Homo sapiens B2R673 (Dihydrolipoamide acetyltransferase component of pyruvate dehydrogenase complex)

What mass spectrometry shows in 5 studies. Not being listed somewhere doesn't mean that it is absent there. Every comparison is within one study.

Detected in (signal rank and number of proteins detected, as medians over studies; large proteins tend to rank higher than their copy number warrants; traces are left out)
craniopharyngioma	rank 1400 of 5300 (1 study)
coronary artery smooth muscle cells	rank 2000 of 3600 (2 studies, 2000 to 2100)
T2 cells	rank 2500 of 4700 (1 study)
gingival fibroblasts (Homo sapiens with Human alphaherpesvirus 1)	rank 3100 of 5200 (1 study)

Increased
HSV-1 infection 72 h vs 0 h — human gingival fibroblasts cultured in vitro — 1.6× (n=3)